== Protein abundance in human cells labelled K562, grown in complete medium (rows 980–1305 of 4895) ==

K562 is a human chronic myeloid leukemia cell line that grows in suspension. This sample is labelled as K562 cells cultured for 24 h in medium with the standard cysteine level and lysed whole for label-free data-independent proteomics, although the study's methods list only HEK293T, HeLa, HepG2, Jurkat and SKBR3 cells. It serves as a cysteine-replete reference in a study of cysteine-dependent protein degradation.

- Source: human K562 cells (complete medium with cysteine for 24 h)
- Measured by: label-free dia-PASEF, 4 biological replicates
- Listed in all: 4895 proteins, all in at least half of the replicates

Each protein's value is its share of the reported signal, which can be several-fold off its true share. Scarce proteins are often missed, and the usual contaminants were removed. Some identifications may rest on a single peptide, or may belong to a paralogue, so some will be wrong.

CT45A10 (Cancer/testis antigen family 45 member A10): 0.014%; EIF3E (Eukaryotic translation initiation factor 3 subunit E): 0.014%; XRCC6 (X-ray repair cross-complementing protein 6): 0.014%; MPP1 (55 kDa erythrocyte membrane protein): 0.014%; SUMO3 (Small ubiquitin-related modifier 3): 0.014%; PSMD11 (26S proteasome non-ATPase regulatory subunit 11): 0.014%; PSMA3 (Proteasome subunit alpha type-3): 0.014%; CAND1 (Cullin-associated NEDD8-dissociated protein 1): 0.014%; ZC3H11A (Zinc finger CCCH domain-containing protein 11A): 0.014%; CPSF6 (Cleavage and polyadenylation specificity factor subunit 6): 0.014%; TBCB (Tubulin-folding cofactor B): 0.014%; RPL13A (Large ribosomal subunit protein uL13): 0.014%; CCDC32 (Coiled-coil domain-containing protein 32): 0.014%; PAXX (Protein PAXX): 0.014%; NFU1 (NFU1 iron-sulfur cluster scaffold homolog, mitochondrial): 0.014%; RAB3GAP2 (Rab3 GTPase-activating protein non-catalytic subunit): 0.014%; VPS35 (Vacuolar protein sorting-associated protein 35): 0.014%; SSU72 (RNA polymerase II subunit A C-terminal domain phosphatase SSU72): 0.014%; SNRPE (Small nuclear ribonucleoprotein E): 0.014%; NUP50 (Nuclear pore complex protein Nup50): 0.014%; HDDC2 (5'-deoxynucleotidase HDDC2): 0.014%; PSMB2 (Proteasome subunit beta type-2): 0.014%; PRCC (Proline-rich protein PRCC): 0.014%; MPHOSPH10 (U3 small nucleolar ribonucleoprotein protein MPP10): 0.014%; PSMC6 (26S proteasome regulatory subunit 10B): 0.013%.
PSMD5 (26S proteasome non-ATPase regulatory subunit 5): 0.013%; CAPNS1 (Calpain small subunit 1): 0.013%; ZNF428 (Zinc finger protein 428): 0.013%; HTATSF1 (17S U2 SnRNP complex component HTATSF1): 0.013%; PEX19 (Peroxisomal biogenesis factor 19): 0.013%; QKI (KH domain-containing RNA-binding protein QKI): 0.013%; COPB2 (Coatomer subunit beta'): 0.013%; PDLIM7 (PDZ and LIM domain protein 7): 0.013%; CETN2 (Centrin-2): 0.013%; SPAG7 (Sperm-associated antigen 7): 0.013%; HMGN3 (High mobility group nucleosome-binding domain-containing protein 3): 0.013%; HSPA4L (Heat shock 70 kDa protein 4L): 0.013%; GORASP2 (Golgi reassembly-stacking protein 2): 0.013%; SF3B4 (Splicing factor 3B subunit 4): 0.013%; ARFGAP2 (ADP-ribosylation factor GTPase-activating protein 2): 0.013%; SQSTM1 (Sequestosome-1): 0.013%; ESD (S-formylglutathione hydrolase): 0.013%; TFRC (Transferrin receptor protein 1): 0.013%; MARS1 (Methionine--tRNA ligase, cytoplasmic): 0.013%; UBR7 (Putative E3 ubiquitin-protein ligase UBR7): 0.013%; HEXB (Beta-hexosaminidase subunit beta): 0.013%; EIF3F (Eukaryotic translation initiation factor 3 subunit F): 0.013%; RPS24 (Small ribosomal subunit protein eS24): 0.013%; OXR1 (Oxidation resistance protein 1): 0.013%; APOE (Apolipoprotein E): 0.013%.
LYPLA1 (Acyl-protein thioesterase 1): 0.013%; CNPY3 (Protein canopy homolog 3): 0.013%; RPL28 (Large ribosomal subunit protein eL28): 0.013%; SRM (Spermidine synthase): 0.013%; MDC1 (Mediator of DNA damage checkpoint protein 1): 0.013%; ERP44 (Endoplasmic reticulum resident protein 44): 0.013%; SLC4A1AP (Kanadaptin): 0.013%; TGM2 (Protein-glutamine gamma-glutamyltransferase 2): 0.013%; HMGN5 (High mobility group nucleosome-binding domain-containing protein 5): 0.013%; RPL21 (Large ribosomal subunit protein eL21): 0.013%; NPC2 (NPC intracellular cholesterol transporter 2): 0.013%; SCAF11 (Protein SCAF11): 0.013%; B2M (Beta-2-microglobulin): 0.013%; EIF5B (Eukaryotic translation initiation factor 5B): 0.013%; APOBR (Apolipoprotein B receptor): 0.013%; UBFD1 (Ubiquitin domain-containing protein UBFD1): 0.013%; PSPC1 (Paraspeckle component 1): 0.013%; TUBA1B (Tubulin alpha-1B chain): 0.013%; RPL15 (Large ribosomal subunit protein eL15): 0.013%; PRKDC (DNA-dependent protein kinase catalytic subunit): 0.013%; TAF7 (Transcription initiation factor TFIID subunit 7): 0.013%; RNF114 (E3 ubiquitin-protein ligase RNF114): 0.013%; EPB41L2 (Band 4.1-like protein 2): 0.013%; UBE2A (Ubiquitin-conjugating enzyme E2 A): 0.013%; EIF5 (Eukaryotic translation initiation factor 5): 0.013%.
GRN (Progranulin): 0.013%; RPL5 (Large ribosomal subunit protein uL18): 0.013%; BAG6 (Large proline-rich protein BAG6): 0.013%; RNF2 (E3 ubiquitin-protein ligase RING2): 0.013%; UBQLN2 (Ubiquilin-2): 0.013%; EIF4E (Eukaryotic translation initiation factor 4E): 0.013%; SNRPA1 (U2 small nuclear ribonucleoprotein A'): 0.013%; ISYNA1 (Inositol-3-phosphate synthase 1): 0.013%; CCDC86 (Coiled-coil domain-containing protein 86): 0.013%; PSMC2 (26S proteasome regulatory subunit 7): 0.013%; CTSC (Dipeptidyl peptidase 1): 0.013%; NOL12 (Nucleolar protein 12): 0.013%; PSMD14 (26S proteasome non-ATPase regulatory subunit 14): 0.013%; IPO7 (Importin-7): 0.013%; CS (Citrate synthase, mitochondrial): 0.013%; BLOC1S5 (Biogenesis of lysosome-related organelles complex 1 subunit 5): 0.013%; HDGFL3 (Hepatoma-derived growth factor-related protein 3): 0.012%; ZNF595 (Zinc finger protein 595): 0.012%; PSMD6 (26S proteasome non-ATPase regulatory subunit 6): 0.012%; IKBKG (NF-kappa-B essential modulator): 0.012%; GLOD4 (Glyoxalase domain-containing protein 4): 0.012%; RDX (Radixin): 0.012%; PAF1 (RNA polymerase II-associated factor 1 homolog): 0.012%; GRIPAP1 (GRIP1-associated protein 1): 0.012%; SFSWAP (Splicing factor, suppressor of white-apricot homolog): 0.012%.
MAGEC2 (Melanoma-associated antigen C2): 0.012%; CCDC97 (Coiled-coil domain-containing protein 97): 0.012%; POLR2J2 (DNA-directed RNA polymerase II subunit RPB11-b1): 0.012%; USP48 (Ubiquitin carboxyl-terminal hydrolase 48): 0.012%; ADRM1 (Proteasomal ubiquitin receptor ADRM1): 0.012%; IRF2BP2 (Interferon regulatory factor 2-binding protein 2): 0.012%; CLINT1 (Clathrin interactor 1): 0.012%; OSTF1 (Osteoclast-stimulating factor 1): 0.012%; RPA2 (Replication protein A 32 kDa subunit): 0.012%; WDR77 (Methylosome protein WDR77): 0.012%; CTSZ (Cathepsin Z): 0.012%; RRBP1 (Ribosome-binding protein 1): 0.012%; EIF5A2 (Eukaryotic translation initiation factor 5A-2): 0.012%; SF3A1 (Splicing factor 3A subunit 1): 0.012%; CAT (Catalase): 0.012%; NDUFAF2 (NADH dehydrogenase [ubiquinone] 1 alpha subcomplex assembly factor 2): 0.012%; SBDS (Ribosome maturation protein SBDS): 0.012%; RPL35A (Large ribosomal subunit protein eL33): 0.012%; ZMAT2 (Zinc finger matrin-type protein 2): 0.012%; CCDC50 (Coiled-coil domain-containing protein 50): 0.012%; ZFAND6 (AN1-type zinc finger protein 6): 0.012%; RPL10 (Large ribosomal subunit protein uL16): 0.012%; YY1 (Transcriptional repressor protein YY1): 0.012%; CEP170 (Centrosomal protein of 170 kDa): 0.012%; DLD (Dihydrolipoyl dehydrogenase, mitochondrial): 0.012%.
DECR1 (2,4-dienoyl-CoA reductase [(3E)-enoyl-CoA-producing], mitochondrial): 0.012%; POLR2E (DNA-directed RNA polymerases I, II, and III subunit RPABC1): 0.012%; PSMD10 (26S proteasome non-ATPase regulatory subunit 10): 0.012%; GON7 (EKC/KEOPS complex subunit GON7): 0.012%; PSMC1 (26S proteasome regulatory subunit 4): 0.012%; SZRD1 (SUZ RNA-binding domain-containing): 0.012%; MRPL49 (Large ribosomal subunit protein mL49): 0.012%; FTH1 (Ferritin heavy chain): 0.012%; ARPC4 (Actin-related protein 2/3 complex subunit 4): 0.012%; PCLAF (PCNA-associated factor): 0.012%; HCFC1 (Host cell factor 1): 0.012%; HMBS (Porphobilinogen deaminase): 0.012%; VEZF1 (Vascular endothelial zinc finger 1): 0.012%; UBE2F (NEDD8-conjugating enzyme UBE2F): 0.012%; SRA1 (Steroid receptor RNA activator 1): 0.011%; FDXR (NADPH:adrenodoxin oxidoreductase, mitochondrial): 0.011%; UTP14A (U3 small nucleolar RNA-associated protein 14 homolog A): 0.011%; ARCN1 (Coatomer subunit delta): 0.011%; PSMD12 (26S proteasome non-ATPase regulatory subunit 12): 0.011%; RAP1A (Ras-related protein Rap-1A): 0.011%; PITHD1 (PITH domain-containing protein 1): 0.011%; SUGT1 (Protein SGT1 homolog): 0.011%; SELENOF (Selenoprotein F): 0.011%; ILF2 (Interleukin enhancer-binding factor 2): 0.011%; ATP5F1E/ATP5F1EP2 (ATP synthase F(1) complex subunit epsilon, mitochondrial): 0.011%.
SLC1A5 (Neutral amino acid transporter B(0)): 0.011%; NANS (N-acetylneuraminate-9-phosphate synthase): 0.011%; RCC2 (Protein RCC2): 0.011%; RAB11FIP1 (Rab11 family-interacting protein 1): 0.011%; UBE2O ((E3-independent) E2 ubiquitin-conjugating enzyme): 0.011%; CROCC (Rootletin): 0.011%; PSMA2 (Proteasome subunit alpha type-2): 0.011%; BLOC1S3 (Biogenesis of lysosome-related organelles complex 1 subunit 3): 0.011%; FNBP4 (Formin-binding protein 4): 0.011%; MBD3 (Methyl-CpG-binding domain protein 3): 0.011%; ZNF787 (Zinc finger protein 787): 0.011%; GALM (Galactose mutarotase): 0.011%; PSMC4 (26S proteasome regulatory subunit 6B): 0.011%; HIRIP3 (HIRA-interacting protein 3): 0.011%; TLN1 (Talin-1): 0.011%; HINT2 (Adenosine 5'-monophosphoramidase HINT2): 0.011%; IGF2BP1 (Insulin-like growth factor 2 mRNA-binding protein 1): 0.011%; IDH1 (Isocitrate dehydrogenase [NADP] cytoplasmic): 0.011%; ZC3HAV1 (Zinc finger CCCH-type antiviral protein 1): 0.011%; PPP1CB (Serine/threonine-protein phosphatase PP1-beta catalytic subunit): 0.011%; GSPT2 (Eukaryotic peptide chain release factor GTP-binding subunit ERF3B): 0.011%; PAIP2 (Polyadenylate-binding protein-interacting protein 2): 0.011%; GAPVD1 (GTPase-activating protein and VPS9 domain-containing protein 1): 0.011%; MAGOH (Protein mago nashi homolog): 0.011%; TUBB2B (Tubulin beta-2B chain): 0.011%.
ACADM (Medium-chain specific acyl-CoA dehydrogenase, mitochondrial): 0.011%; CEP131 (Centrosomal protein of 131 kDa): 0.011%; COPZ1 (Coatomer subunit zeta-1): 0.011%; NUP98 (Nuclear pore complex protein Nup98-Nup96): 0.011%; CRIPT (Cysteine-rich PDZ-binding protein): 0.011%; C19orf25 (UPF0449 protein C19orf25): 0.011%; PCBD2 (Pterin-4-alpha-carbinolamine dehydratase 2): 0.011%; LSM6 (U6 snRNA-associated Sm-like protein LSm6): 0.011%; POLR2M (DNA-directed RNA polymerase II subunit GRINL1A): 0.011%; RAC2 (Ras-related C3 botulinum toxin substrate 2): 0.011%; TNPO1 (Transportin-1): 0.011%; FAM50A (Protein FAM50A): 0.011%; RNF181 (E3 ubiquitin-protein ligase RNF181): 0.011%; PPP2CB (Serine/threonine-protein phosphatase 2A catalytic subunit beta isoform): 0.011%; TUBB2A (Tubulin beta-2A chain): 0.011%; MECP2 (Methyl-CpG-binding protein 2): 0.011%; PSMB3 (Proteasome subunit beta type-3): 0.011%; CDC26 (Anaphase-promoting complex subunit CDC26): 0.011%; WASHC2C (WASH complex subunit 2C): 0.011%; ZNF593 (Zinc finger protein 593): 0.011%; UBR4 (E3 ubiquitin-protein ligase UBR4): 0.011%; FDX1 (Adrenodoxin, mitochondrial): 0.011%; WBP4 (WW domain-binding protein 4): 0.011%; IK (Protein Red): 0.011%; SERPINH1 (Serpin H1): 0.011%.
SERPINB6 (Serpin B6): 0.011%; BCAT1 (Branched-chain-amino-acid aminotransferase, cytosolic): 0.011%; SPAG9 (C-Jun-amino-terminal kinase-interacting protein 4): 0.011%; FSAF1 (40S small subunit processome assembly factor 1): 0.011%; ETF1 (Eukaryotic peptide chain release factor subunit 1): 0.011%; MRFAP1 (MORF4 family-associated protein 1): 0.011%; CDK1 (Cyclin-dependent kinase 1): 0.011%; RAB5C (Ras-related protein Rab-5C): 0.011%; GTF2H5 (General transcription factor IIH subunit 5): 0.011%; ECI1 (Enoyl-CoA delta isomerase 1, mitochondrial): 0.011%; ELAVL1 (ELAV-like protein 1): 0.011%; BOLA3 (BolA-like protein 3): 0.011%; RWDD4 (RWD domain-containing protein 4): 0.011%; NAMPT (Nicotinamide phosphoribosyltransferase): 0.011%; PPP1R9B (Neurabin-2): 0.011%; CHCHD5 (Coiled-coil-helix-coiled-coil-helix domain-containing protein 5): 0.011%; MTHFD1 (C-1-tetrahydrofolate synthase, cytoplasmic): 0.01%; NRBF2 (Nuclear receptor-binding factor 2): 0.01%; NRF1 (Nuclear respiratory factor 1): 0.01%; EAPP (E2F-associated phosphoprotein): 0.01%; LYAR (Cell growth-regulating nucleolar protein): 0.01%; RANBP3 (Ran-binding protein 3): 0.01%; CHORDC1 (Cysteine and histidine-rich domain-containing protein 1): 0.01%; DTNBP1 (Dysbindin): 0.01%; TARDBP (TAR DNA-binding protein 43): 0.01%.
RABEP1 (Rab GTPase-binding effector protein 1): 0.01%; EIF2S1 (Eukaryotic translation initiation factor 2 subunit 1): 0.01%; MAD2L1 (Mitotic spindle assembly checkpoint protein MAD2A): 0.01%; RBM33 (RNA-binding protein 33): 0.01%; EPS15L1 (Epidermal growth factor receptor substrate 15-like 1): 0.01%; AP2A1 (AP-2 complex subunit alpha-1): 0.01%; OTUB1 (Ubiquitin thioesterase OTUB1): 0.01%; TNKS1BP1 (182 kDa tankyrase-1-binding protein): 0.01%; STAT5A (Signal transducer and activator of transcription 5A): 0.01%; LZTFL1 (Leucine zipper transcription factor-like protein 1): 0.01%; EIF2B1 (Translation initiation factor eIF2B subunit alpha): 0.01%; FEN1 (Flap endonuclease 1): 0.01%; MRGBP (MRG/MORF4L-binding protein): 0.01%; HPRT1 (Hypoxanthine-guanine phosphoribosyltransferase): 0.01%; TUFM (Elongation factor Tu, mitochondrial): 0.01%; CAAP1 (Caspase activity and apoptosis inhibitor 1): 0.01%; VTA1 (Vacuolar protein sorting-associated protein VTA1 homolog): 0.01%; RBM17 (Splicing factor 45): 0.01%; SF3B1 (Splicing factor 3B subunit 1): 0.01%; APEX1 (DNA repair nuclease/redox regulator APEX1): 0.01%; MMTAG2 (Multiple myeloma tumor-associated protein 2): 0.01%; ZC3H8 (Zinc finger CCCH domain-containing protein 8): 0.01%; MIER1 (Mesoderm induction early response protein 1): 0.01%; DDX6 (Probable ATP-dependent RNA helicase DDX6): 0.01%; CSTF2T (Cleavage stimulation factor subunit 2 tau variant): 0.01%.
SNRNP27 (U4/U6.U5 small nuclear ribonucleoprotein 27 kDa protein): 0.01%; HRC (Sarcoplasmic reticulum histidine-rich calcium-binding protein): 0.01%; BCL10 (B-cell lymphoma/leukemia 10): 0.01%; STX12 (Syntaxin-12): 0.01%; WTAP (Pre-mRNA-splicing regulator WTAP): 0.01%; CLIC4 (Chloride intracellular channel protein 4): 0.01%; PSMB5 (Proteasome subunit beta type-5): 0.01%; PRMT5 (Protein arginine N-methyltransferase 5): 0.01%; GNG5 (Guanine nucleotide-binding protein G(I)/G(S)/G(O) subunit gamma-5): 0.01%; WNK1 (Serine/threonine-protein kinase WNK1): 0.01%; CDC5L (Cell division cycle 5-like protein): 0.01%; TOX4 (TOX high mobility group box family member 4): 0.01%; FLNB (Filamin-B): 0.01%; EEF1E1 (Eukaryotic translation elongation factor 1 epsilon-1): 0.01%; GEMIN6 (Gem-associated protein 6): 0.01%; UPF3B (Regulator of nonsense transcripts 3B): 0.0099%; PSMC5 (26S proteasome regulatory subunit 8): 0.0099%; MAT2A (S-adenosylmethionine synthase isoform type-2): 0.0099%; ARL6IP4 (ADP-ribosylation factor-like protein 6-interacting protein 4): 0.0099%; PCM1 (Pericentriolar material 1 protein): 0.0099%; POTEF (POTE ankyrin domain family member F): 0.0099%; CDK2AP1 (Cyclin-dependent kinase 2-associated protein 1): 0.0099%; ATP1A1 (Sodium/potassium-transporting ATPase subunit alpha-1): 0.0099%; CCAR1 (Cell division cycle and apoptosis regulator protein 1): 0.0099%; COX7A2 (Cytochrome c oxidase subunit 7A2, mitochondrial): 0.0099%.
SPART (Spartin): 0.0099%; SCOC (Short coiled-coil protein): 0.0099%; CCAR2 (Cell cycle and apoptosis regulator protein 2): 0.0099%; FERMT3 (Fermitin family homolog 3): 0.0098%; RNF7 (RING-box protein 2): 0.0098%; NCOR1 (Nuclear receptor corepressor 1): 0.0098%; OCIAD1 (OCIA domain-containing protein 1): 0.0098%; GPALPP1 (GPALPP motifs-containing protein 1): 0.0098%; MAVS (Mitochondrial antiviral-signaling protein): 0.0098%; TUBAL3 (Tubulin alpha chain-like 3): 0.0098%; TACC1 (Transforming acidic coiled-coil-containing protein 1): 0.0098%; ACTL6A (Actin-like protein 6A): 0.0098%; AKR1A1 (Aldo-keto reductase family 1 member A1): 0.0098%; AHSA1 (Activator of 90 kDa heat shock protein ATPase homolog 1): 0.0098%; USP5 (Ubiquitin carboxyl-terminal hydrolase 5): 0.0098%; ZNF638 (Zinc finger protein 638): 0.0098%; STAU1 (Double-stranded RNA-binding protein Staufen homolog 1): 0.0097%; MAX (Protein max): 0.0097%; CCDC91 (Coiled-coil domain-containing protein 91): 0.0097%; PSMD7 (26S proteasome non-ATPase regulatory subunit 7): 0.0097%; NUSAP1 (Nucleolar and spindle-associated protein 1): 0.0097%; CD63 (CD63 antigen): 0.0097%; NUCB1 (Nucleobindin-1): 0.0096%; UCHL5 (Ubiquitin carboxyl-terminal hydrolase isozyme L5): 0.0096%; RPL18A (Large ribosomal subunit protein eL20): 0.0096%.
ECHS1 (Enoyl-CoA hydratase, mitochondrial): 0.0096%; ANAPC16 (Anaphase-promoting complex subunit 16): 0.0096%; TIMM44 (Mitochondrial import inner membrane translocase subunit TIM44): 0.0096%; LSM2 (U6 snRNA-associated Sm-like protein LSm2): 0.0096%; LYRM7 (Complex III assembly factor LYRM7): 0.0096%; ACLY (ATP-citrate synthase): 0.0096%; KRI1 (Protein KRI1 homolog): 0.0096%; LIMA1 (LIM domain and actin-binding protein 1): 0.0096%; TBL1XR1 (F-box-like/WD repeat-containing protein TBL1XR1): 0.0096%; COPA (Coatomer subunit alpha): 0.0095%; ZNF768 (Zinc finger protein 768): 0.0095%; SLC7A5 (Large neutral amino acids transporter small subunit 1): 0.0095%; C15orf40 (UPF0235 protein C15orf40): 0.0095%; RANBP2 (E3 SUMO-protein ligase RanBP2): 0.0095%; PLP2 (Proteolipid protein 2): 0.0095%; DNAJB1 (DnaJ homolog subfamily B member 1): 0.0095%; MAZ (Myc-associated zinc finger protein): 0.0095%; RSRC1 (Serine/Arginine-related protein 53): 0.0094%; SF3A3 (Splicing factor 3A subunit 3): 0.0094%; SURF2 (Surfeit locus protein 2): 0.0094%; RBM12 (RNA-binding protein 12): 0.0093%; SSR4 (Translocon-associated protein subunit delta): 0.0093%; ARGLU1 (Arginine and glutamate-rich protein 1): 0.0093%; DDI2 (Protein DDI1 homolog 2): 0.0093%; TBL3 (Transducin beta-like protein 3): 0.0093%.
ESS2 (Splicing factor ESS-2 homolog): 0.0093%.